(d)CMP kinase (C4B63_11g25), Trypanosoma cruzi

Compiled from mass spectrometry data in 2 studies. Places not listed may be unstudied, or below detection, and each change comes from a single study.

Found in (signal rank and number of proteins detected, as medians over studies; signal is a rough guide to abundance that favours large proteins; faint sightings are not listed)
- cultured cells (Trypanosoma cruzi with Rattus norvegicus)	no. 700 of 3100 (1 study)
- trypomastigotes	no. 710 of 2300 (1 study)
- cultured cells	no. 1500 of 3200 (1 study)

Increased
- Trypanosoma cruzi Sylvio X10 metacyclic trypomastigotes purified from culture vs Trypanosoma cruzi Sylvio X10 epimastigotes from axenic culture | metacyclic trypomastigotes vs epimastigotes | 4× (n=4)
- Trypanosoma cruzi Sylvio X10 amastigotes purified from infected H9-C2 cardiomyocyte cultures vs Trypanosoma cruzi Sylvio X10 epimastigotes from axenic culture | amastigotes vs epimastigotes | 2.9× (n=4)
- Trypanosoma cruzi Sylvio X10 cell culture-derived trypomastigotes from infected H9-C2 cardiomyocyte cultures vs Trypanosoma cruzi Sylvio X10 epimastigotes from axenic culture | cell-derived trypomastigotes vs epimastigotes | 4.4× (n=4)